== Drosophila melanogaster CD98hc (Alpha-glucosidase) ==

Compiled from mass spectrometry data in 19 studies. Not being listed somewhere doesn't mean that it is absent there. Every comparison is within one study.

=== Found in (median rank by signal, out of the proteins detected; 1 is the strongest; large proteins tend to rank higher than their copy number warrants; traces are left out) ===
- head | #450 of 5300 (3 studies, 410 to 700)
- prepupa | #620 of 6900 (1 study)
- S2R+ cells | #500 of 4200 (1 study)
- flight muscle | #470 of 2200 (1 study)
- larva | #900 of 5100 (2 studies, 760 to 1000)
- trachea | #440 of 700 (1 study)
- whole body | #1200 of 3100 (3 studies, 1100 to 1200)
- female reproductive tract | #890 of 1700 (1 study)
- midgut | #1100 of 2400 (1 study)
- male accessory gland | #990 of 1500 (1 study)
- testis | #2600 of 5700 (1 study)

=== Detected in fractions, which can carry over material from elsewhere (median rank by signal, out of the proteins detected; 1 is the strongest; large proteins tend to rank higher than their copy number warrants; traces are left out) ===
- S2 cells, lipid droplets | #260 of 4100 (1 study)
- L2-4 cells, membranes | #460 of 3900 (1 study)
- L2-4 cells, final pellet | #540 of 3300 (1 study)
- Kc167 cells, nucleus | #780 of 3600 (1 study)
- L2-4 cells, soluble nuclear extract | #810 of 3800 (1 study)
- L2-4 cells, chromatin | #800 of 3400 (1 study)
- L2-4 cells, cytoplasm | #840 of 3300 (1 study)

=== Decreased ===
- P. entomophila infection (16 h) vs uninfected, in dissected guts of adult female Drosophila melanogaster: 1.7x (n=5)

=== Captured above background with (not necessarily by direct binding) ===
- Golgi Mgat2-TurboID vs lacZ without TurboID, in NeutrAvidin pull-downs of biotinylated proteins from fat body of Drosophila melanogaster larvae 6 h after wing imaginal disc ablation: 16x (n=3)
- cytosolic V5-TurboID vs lacZ without TurboID, in NeutrAvidin pull-downs of biotinylated proteins from fat body of Drosophila melanogaster larvae 6 h after wing imaginal disc ablation: 12x (n=3)
- Golgi Mgat2-TurboID vs lacZ without TurboID, in NeutrAvidin pull-downs of biotinylated proteins from fat body of Drosophila melanogaster larvae 0 h after wing imaginal disc ablation: quantified only in Golgi Mgat2-TurboID (n=3)
- Golgi Mgat2-TurboID vs lacZ without TurboID, in NeutrAvidin pull-downs of biotinylated proteins from fat body of non-ablated Drosophila melanogaster larvae, sampled at the 6 h time point: 15x (n=3)
- active TurboID-Rab2 Q65L vs inactive TurboID-Rab2 S20N, in streptavidin pull-downs of biotinylated proteins from flies with pan-neuronal expression of TurboID-Rab2: 3.8x (n=4)